== Pseudomonas aeruginosa PA14_27580, Putative glutathione S-transferase ==

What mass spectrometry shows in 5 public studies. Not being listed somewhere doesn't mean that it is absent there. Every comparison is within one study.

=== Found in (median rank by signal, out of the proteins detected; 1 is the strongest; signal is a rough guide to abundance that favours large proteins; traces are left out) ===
  pellicle biofilm  rank 1100 of 1800 (1 study)
  cultured cells  rank 1700 of 2800 (3 studies, 720 to 2100)

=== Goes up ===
  6 h vs 1 h of growth, in Pseudomonas aeruginosa PA14 liquid cultures: 2.3-fold (n=4)

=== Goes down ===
  24 h carbon starvation (after nitrogen starvation) vs 48 h nitrogen starvation, in Pseudomonas aeruginosa UCBPP-PA14 cells in MOPS minimal medium: 2.1-fold (n=4)